FKBP7 – Peptidylprolyl isomerase in Gallus gallus

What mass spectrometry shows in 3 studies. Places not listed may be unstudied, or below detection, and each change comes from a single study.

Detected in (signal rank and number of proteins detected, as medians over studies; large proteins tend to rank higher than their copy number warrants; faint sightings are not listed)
  embryonic fibroblasts — rank 440 of 2300 (1 study)
  chondrogenic micromass culture — rank 1400 of 5900 (1 study)
  liver — rank 2900 of 5300 (1 study)

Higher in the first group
  day 15 vs day 1 of chondrogenic culture, in chondrogenic micromass cultures from chicken embryonic limb bud chondroprogenitor cells: 5.8× (n=3)
  day 6 vs day 1 of chondrogenic culture, in chondrogenic micromass cultures from chicken embryonic limb bud chondroprogenitor cells: 4.3× (n=3)